== Canis lupus Clathrin interactor 1 (CLINT1) [J9P2S1] ==

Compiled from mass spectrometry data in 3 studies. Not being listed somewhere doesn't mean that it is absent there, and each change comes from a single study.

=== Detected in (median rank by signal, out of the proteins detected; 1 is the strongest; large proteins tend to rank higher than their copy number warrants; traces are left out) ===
endothelial colony-forming cells	#2100 of 7200 (1 study)

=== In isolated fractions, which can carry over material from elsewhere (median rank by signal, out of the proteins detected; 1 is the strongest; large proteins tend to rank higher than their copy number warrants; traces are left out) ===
jejunum, mucus	#860 of 3500 (1 study)
distal colon, mucus	#880 of 3600 (1 study)

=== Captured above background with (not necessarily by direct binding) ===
streptavidin pull-downs of APEX2 proximity-labelled proteins from MDCK-II cells | Pals1-APEX2-EGFP with H2O2 (0 min) vs no-peroxide control | 7.8x (n=3)
streptavidin pull-downs of APEX2 proximity-labelled proteins from MDCK-II cells | Pals1-APEX2-EGFP (0 min) vs NES-APEX2 control | 2.2x (n=4)